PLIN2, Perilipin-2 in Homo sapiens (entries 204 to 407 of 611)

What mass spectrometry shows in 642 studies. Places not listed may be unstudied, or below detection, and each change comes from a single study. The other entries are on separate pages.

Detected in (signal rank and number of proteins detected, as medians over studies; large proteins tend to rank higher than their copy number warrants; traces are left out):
  MEG-01 cells — rank 2800 of 7300 (2 studies, 2000 to 3700)
  fibroblasts (Homo sapiens with Human betaherpesvirus 5) — rank 2800 of 6900 (1 study)
  pancreatic duct-like organoids — rank 2200 of 4200 (1 study)
  JHOC-5 cells — rank 2800 of 6900 (2 studies, 2100 to 3400)
  circulating osteoprogenitor cells — rank 1800 of 2900 (1 study)
  astrocytes (Homo sapiens with Human immunodeficiency virus 1 with Severe acute respiratory syndrome coronavirus 2) — rank 2500 of 5600 (1 study)
  SNU-423 cells — rank 2700 of 6600 (1 study)
  sonicate fluid — rank 1800 of 2700 (1 study)
  stem cell-derived cardiomyocyte aggregates — rank 2100 of 4000 (1 study)
  HCC1937 cells — rank 2200 of 4100 (1 study)
  skin organoid epidermis — rank 2900 of 7100 (1 study)
  MFM223 and MDA-MB-231 cells — rank 2900 of 6900 (1 study)
  left ventricle — rank 2400 of 5000 (3 studies, 1200 to 3700)
  AC16 cells (Homo sapiens with Severe acute respiratory syndrome coronavirus 2) — rank 2300 of 4400 (1 study)
  A549-hACE2 cells — rank 2800 of 6700 (1 study)
  pancreatic tumor — rank 3200 of 8200 (2 studies, 2200 to 4100)
  OV81.2 cells — rank 3000 of 7200 (1 study)
  A549 cells (Homo sapiens with Simian adenovirus Y25 with Severe acute respiratory syndrome coronavirus 2) — rank 2800 of 6400 (1 study)
  lung adenocarcinoma cells — rank 2900 of 7100 (2 studies, 2200 to 3700)
  DKFZ-BT40 cells — rank 2600 of 5600 (1 study)
  trophectoderm stem cells — rank 1900 of 3000 (1 study)
  HEK293T cells — rank 2600 of 5500 (12 studies, middle half 2000 to 3000)
  right ventricle myocardium — rank 1800 of 2600 (1 study)
  A1847 cells — rank 2400 of 4400 (1 study)
  BT-20 cells — rank 3200 of 8100 (1 study)
  A549-hACE2 cells (Homo sapiens with Severe acute respiratory syndrome coronavirus 2) — rank 2900 of 6700 (1 study)
  dermal fibroblasts — rank 2700 of 5700 (6 studies, 1400 to 3100)
  luminal progenitor cells — rank 2700 of 5800 (1 study)
  LS174T cells — rank 2800 of 6000 (1 study)
  RKO cells — rank 2900 of 6500 (6 studies, 1300 to 4600)
  A549 cells — rank 3100 of 7200 (19 studies, middle half 1800 to 3300)
  LOUCY cells — rank 2200 of 3600 (1 study)
  MOLT-4 cells — rank 2900 of 6100 (1 study)
  QH cells — rank 2200 of 3500 (1 study)
  WM239A cells — rank 3100 of 7200 (1 study)
  Mono-Mac-6 cells — rank 2900 of 6000 (1 study)
  proximal tubular epithelial cells — rank 3000 of 6400 (1 study)
  cardiac microtissue — rank 2200 of 3300 (1 study)
  metastatic pancreatic ductal adenocarcinoma tumor — rank 3200 of 7000 (1 study)
  KBM-7 cells — rank 3300 of 7500 (1 study)
  coronary artery endothelial cells — rank 2400 of 3900 (2 studies, 1800 to 3000)
  A375R cells — rank 2800 of 5600 (1 study)
  HL-60 cells — rank 2900 of 5900 (1 study)
  LP-1 cells — rank 3400 of 8100 (1 study)
  NT2-D1 cells — rank 2700 of 5000 (1 study)
  DKFZ-BT66 cells — rank 2900 of 5700 (1 study)
  LPS141 cells — rank 3500 of 8200 (1 study)
  cancer cell lines — rank 3200 of 6900 (2 studies, 3000 to 3500)
  coronary artery smooth muscle cells — rank 2400 of 3800 (1 study)
  OMM2.5 cells — rank 2300 of 3400 (1 study)
  T47D cells — rank 2800 of 5300 (4 studies, 2100 to 3400)
  BT-474 cells — rank 2700 of 4800 (1 study)
  astrocytes — rank 2900 of 5600 (1 study)
  teratoma — rank 2300 of 3400 (1 study)
  colorectal cancer organoids — rank 3200 of 6300 (2 studies, 1900 to 4400)
  HMEC-1 cells — rank 2300 of 3300 (1 study)
  PLB-985 cells — rank 3100 of 5900 (1 study)
  SNU-387 cells — rank 3200 of 6300 (2 studies, 3000 to 3400)
  SW1990 cells — rank 3300 of 7000 (1 study)
  imBMEP-A cells — rank 2400 of 3500 (1 study)
  KARPAS-45 cells — rank 2300 of 3400 (1 study)
  jejunal enteroids — rank 3300 of 6700 (1 study)
  liver endothelial cells — rank 3700 of 8400 (1 study)
  A549 cells (Homo sapiens with Severe acute respiratory syndrome coronavirus 2) — rank 2700 of 4500 (3 studies, 1000 to 4600)
  ovarian tumor — rank 3500 of 7300 (3 studies, 2400 to 3600)
  HFF-1 cells (Homo sapiens with Human betaherpesvirus 5) — rank 2900 of 5100 (1 study)
  testis — rank 3100 of 5700 (1 study)
  HEL92.1.7 cells — rank 3100 of 5800 (1 study)
  enteroids — rank 3300 of 6300 (1 study)
  keratinocytes — rank 2900 of 4900 (1 study)
  A549-ACE2 cells — rank 3300 of 6300 (1 study)
  GSC456 glioblastoma stem cells — rank 3500 of 7000 (1 study)
  interventricular septum — rank 3100 of 5400 (1 study)
  NCI-H1568 cells — rank 3500 of 7200 (1 study)
  endothelial colony forming cells — rank 3800 of 8300 (1 study)
  gastric cancer cell lines — rank 3600 of 7500 (1 study)
  EGI-1 cells — rank 3200 of 5800 (1 study)
  VCaP cells — rank 3300 of 6300 (2 studies, 2900 to 3800)
  iPSC-derived endothelial cells — rank 3500 of 6700 (1 study)
  high-grade glioma — rank 2900 of 4600 (1 study)
  HFFF-TERT fibroblasts (Homo sapiens with human cytomegalovirus) — rank 3600 of 7300 (1 study)
  HCT116 cells — rank 3900 of 8300 (7 studies, 720 to 5900)
  choroid plexus organoids — rank 3400 of 6300 (1 study)
  1321N1 cells — rank 4400 of 11000 (1 study)
  kidney — rank 2900 of 4700 (2 studies, 2000 to 3900)
  iPS cells — rank 2900 of 4300 (1 study)
  MV4-11 cells — rank 3600 of 7000 (2 studies, 2700 to 4600)
  HEL cells — rank 3200 of 5500 (1 study)
  DU145 cells — rank 3400 of 6200 (2 studies, 2700 to 4200)
  ovarian carcinoma — rank 2900 of 4400 (1 study)
  EOL-1 cells — rank 3300 of 5900 (1 study)
  renal proximal tubular epithelial cells — rank 3500 of 6400 (1 study)
  myocardium — rank 3400 of 6000 (1 study)
  H4 cells — rank 3200 of 5100 (1 study)
  OCI-AML3 cells — rank 2900 of 4300 (1 study)
  induced pluripotent stem cells — rank 3900 of 7700 (9 studies, middle half 2500 to 4300)
  osteosarcoma cells — rank 3800 of 7100 (1 study)
  pluripotent stem cells — rank 3400 of 5600 (1 study)
  cardiac endothelial cells — rank 4100 of 8400 (1 study)
  HFFF-TERT fibroblasts (Homo sapiens with Human betaherpesvirus 5) — rank 3800 of 7000 (2 studies, 2400 to 5100)
  renal proximal tubular epithelial cells (Homo sapiens with BK polyomavirus) — rank 3600 of 6400 (1 study)
  colon — rank 3400 of 5800 (2 studies, 2700 to 4200)
  NCI-H2030 cells — rank 3600 of 6200 (1 study)
  MCF-7 cells — rank 4000 of 7800 (5 studies, 3200 to 5700)
  intestinal epithelial cell monolayers — rank 3400 of 5500 (1 study)
  bone marrow mesenchymal stromal cells — rank 3500 of 5800 (1 study)
  cancer-associated fibroblasts — rank 3600 of 6400 (1 study)
  HEK293 cells — rank 4400 of 9000 (4 studies, 2200 to 5900)
  pancreatic neuroendocrine neoplasm — rank 3800 of 7000 (1 study)
  H9 embryonic stem cells — rank 3100 of 4600 (1 study)
  SET-2 cells — rank 3500 of 5900 (1 study)
  MOLM-13 cells — rank 3500 of 5800 (3 studies, 2000 to 4900)
  kidney tubules — rank 3200 of 5000 (1 study)
  CD4+ T cells — rank 4100 of 7700 (2 studies, 3400 to 4800)
  HAP1 cells — rank 4000 of 7400 (6 studies, 2500 to 5100)
  A549-ACE2 cells (Homo sapiens with Severe acute respiratory syndrome coronavirus 2) — rank 3700 of 6300 (1 study)
  aortic endothelial cells — rank 4300 of 8600 (1 study)
  fibroblasts (Homo sapiens with Murine respirovirus) — rank 4000 of 7300 (1 study)
  HUVEC — rank 4100 of 7500 (4 studies, 3100 to 4700)
  Calu-3 cells (Homo sapiens with Severe acute respiratory syndrome coronavirus 2) — rank 4100 of 7400 (1 study)
  head and neck squamous cell carcinoma tumor — rank 4500 of 9200 (1 study)
  tumor — rank 3700 of 6200 (1 study)
  Calu-3 cells — rank 4100 of 7400 (1 study)
  HT-29 cells — rank 3900 of 6800 (1 study)
  NCI-H660 cells — rank 4700 of 9500 (1 study)
  organotypic epidermis — rank 4000 of 6700 (1 study)
  foreskin fibroblasts — rank 4200 of 7200 (1 study)
  articular chondrocytes — rank 4200 of 7200 (1 study)
  liver sinusoidal endothelial cells — rank 4100 of 6800 (1 study)
  telencephalic organoids — rank 3900 of 5900 (1 study)
  medulloblastoma — rank 4400 of 7700 (2 studies, 4000 to 4800)
  giant cell tumor of bone cells — rank 4300 of 7000 (1 study)
  melanoma — rank 4400 of 7300 (3 studies, 1900 to 4700)
  BE(2)-C cells — rank 4400 of 7400 (1 study)
  2-cell embryo — rank 4000 of 6100 (1 study)
  OCI-Ly1 cells — rank 4600 of 7900 (1 study)
  osteoblasts — rank 4400 of 7100 (1 study)
  A549-ACE2 cells (Homo sapiens with Severe acute respiratory syndrome-related coronavirus) — rank 3900 of 5700 (1 study)
  glioblastoma — rank 4200 of 6400 (3 studies, 710 to 4700)
  blood outgrowth endothelial cells — rank 4800 of 8300 (1 study)
  KM12SM cells — rank 4300 of 6700 (1 study)
  OCI-AML2 cells — rank 4100 of 6100 (1 study)
  KYSE-270 cells — rank 4900 of 8300 (1 study)
  medulloblastoma tumor — rank 4900 of 8300 (1 study)
  SW480 cells — rank 4800 of 7900 (3 studies, 2900 to 5200)
  valve interstitial cells — rank 4700 of 7600 (1 study)
  Jurkat cells — rank 4500 of 7000 (2 studies, 4500 to 4600)
  MM.1S cells — rank 4500 of 6900 (4 studies, 2300 to 5700)
  BLM cells — rank 4800 of 7700 (1 study)
  GP2d cells — rank 4500 of 6700 (1 study)
  bone marrow mesenchymal stem cells — rank 4700 of 7100 (1 study)
  HFF-1 cells — rank 4700 of 7200 (2 studies, 3600 to 5900)
  patient-derived tumoroids — rank 4600 of 6600 (1 study)
  HMy2.C1R cells — rank 5000 of 7700 (1 study)
  LS180 cells — rank 5900 of 11000 (1 study)
  HFFF2 cells (Homo sapiens with Human betaherpesvirus 5) — rank 4700 of 6800 (1 study)
  RC-K8 cells — rank 5100 of 7800 (1 study)
  colon organoids — rank 5000 of 7500 (1 study)
  IMR-90 cells — rank 5000 of 7500 (1 study)
  cultured cancer cells — rank 5400 of 8300 (1 study)
  lymphoma cell lines — rank 5700 of 9100 (1 study)
  iPSC-derived dopaminergic neurons — rank 5700 of 8800 (1 study)
  HaCaT cells — rank 5600 of 8400 (1 study)
  SW1463 cells — rank 5800 of 8600 (1 study)
  Merkel cell carcinoma xenograft tumor (Homo sapiens with Mus musculus) — rank 7100 of 11000 (1 study)

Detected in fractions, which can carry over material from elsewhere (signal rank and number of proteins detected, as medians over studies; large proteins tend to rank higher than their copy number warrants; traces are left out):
  THP-1 macrophages, lipid droplets — rank 1 of 1600 (1 study)
  milk, extracellular vesicles — rank 12 of 140 (1 study)
  PC-3 cells, membranes — rank 440 of 4600 (1 study)
  Huh7 cells, cytoplasm — rank 490 of 5700 (1 study)
  Caco-2 cells, membranes — rank 450 of 2600 (1 study)
  virions (Zaire ebolavirus with Homo sapiens) — rank 620 of 3300 (1 study)
  NCI-H358 cells in decellularized lung scaffold, extracellular matrix extract (Homo sapiens with Rattus norvegicus) — rank 620 of 3000 (1 study)
  A549 cells, late endosomes (Homo sapiens with Influenza A virus) — rank 990 of 7200 (1 study)
  kidney organoids, cellular fraction — rank 920 of 4100 (1 study)
  SHEP21N cells, membranes — rank 910 of 3200 (1 study)
  neuroblastoma xenograft, plasma membrane — rank 1100 of 4200 (1 study)
  engineered vascular tissue, soluble extract — rank 1600 of 8100 (1 study)
  foreskin fibroblasts, cytoplasm — rank 1700 of 5900 (1 study)

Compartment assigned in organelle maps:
  cytosol (UniProt gives membrane and lipid droplet) — HEK293 cells, SGBS preadipocytes, THP-1 cells, A549 cells
  Golgi apparatus, including endosome and lysosome — NCI-H322 cells

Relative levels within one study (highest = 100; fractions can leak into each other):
  haematopoietic and lymphoid cancer cell lines 100, liver cancer cell lines 94, kidney cancer cell lines 83, autonomic ganglia cancer cell lines 42, down to central nervous system cancer cell lines 7
  HCC1569 cells 100, HCC1187 cells 97, BT-549 cells 57, HCC1954 cells 32, down to SK-BR-3 cells 14
  MDA-MB-157 cells 100, HCC38 cells 66, BT-20 cells 63, T47D cells 54, down to MCF7 cells 21
  HCC1599 cells 100, HCC2157 cells 87, BT-549 cells 67, MDA-MB-231 cells 25, down to MDA-MB-453 cells 16
  left ventricle 100, left atrium 2, right atrium 1
  embryoid bodies 100, foreskin fibroblasts 44, induced pluripotent stem cells 17
  embryoid bodies 100, foreskin fibroblasts 79, embryonic stem cells 48
  embryoid bodies 100, foreskin fibroblasts 40, embryonic stem cells 24
  ME-1 cells 100, SKM-1 cells 53, UT-7 cells 52, Kasumi-1 cells 46, down to OCI-AML3 cells 3
  COG-LL-355h cells 100, COG-LL-394h cells 62, 697 cells 58, RCH-ACV cells 52, down to TANOUE cells 8
  COR-L24 cells 100, KYSE-270 cells 16, SU.86.86 cells 2
  embryonic stem cells 100, 2102Ep cells 9, foreskin fibroblasts 3
  Caco-2 cells membranes 100
  U2OS cells 100, RPE1 cells 21, HCT116 cells 17, HEK293T cells 9
  Huh7 cells 100, HepG2 cells 44, Hep3B cells 29, HuH-1 cells 19, down to SNU-182 cells 4
  K562 cells 100, LPS141 cells 73, NCI-H2030 cells 46, Jurkat cells 34, down to NCI-H1975 cells 9
  MIA PaCa-2 cells 100, SW1990 cells 40, HPAC cells 5, AsPC-1 cells 3, down to PANC-1 cells 1
  NOMO-1 cells 100, K562 cells 28, MOLM-16 cells 23

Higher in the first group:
  dBET6-resistant vs parental, in human A1847 ovarian cancer cells: 1.8-fold (n=4)
  thalidomide-degrader-resistant vs parental, in human A1847 ovarian cancer cells: 1.8-fold (n=4)
  riboflavin-deficient vs 1 µM riboflavin medium, 96 h, in human A375 melanoma cells: 2-fold (n=5)
  riboflavin-deficient vs 1 µM riboflavin medium, 144 h, in human A375 melanoma cells: 2-fold (n=5)
  CR-1-31-B (10 nM, 36 h) vs DMSO, in human A375 melanoma cells: 2-fold (n=4)